Title: At3g12010 (C18orf8), Arabidopsis thaliana [AT3G12010]

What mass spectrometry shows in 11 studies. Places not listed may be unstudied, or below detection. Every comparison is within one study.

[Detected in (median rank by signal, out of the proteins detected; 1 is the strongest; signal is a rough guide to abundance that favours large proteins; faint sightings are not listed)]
  root; no. 2900 of 7600 (3 studies, 1400 to 3000)
  leaf epidermis; no. 2100 of 3700 (1 study)
  seed; no. 3100 of 7800 (1 study)
  seedling; no. 3400 of 6100 (3 studies, 2700 to 4200)

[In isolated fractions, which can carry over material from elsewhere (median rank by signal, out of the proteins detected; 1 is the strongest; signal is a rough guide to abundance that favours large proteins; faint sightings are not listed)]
  seed, polysomes; no. 1000 of 5300 (1 study)

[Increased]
  bpg2 mutant with heterozygous uS10c deletion vs wild type — 3-day-old Arabidopsis thaliana seedlings — 2.2-fold (n=3)

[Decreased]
  carbon starvation vs control with carbon — Arabidopsis thaliana Col-0 plants — 2.2-fold (n=4)
  carbon starvation vs control with carbon, in atg5 knockout — Arabidopsis thaliana plants — 2-fold (n=4)
  carbon starvation vs control with carbon, in atg8 nine-gene mutant — Arabidopsis thaliana plants — 3.6-fold (n=4)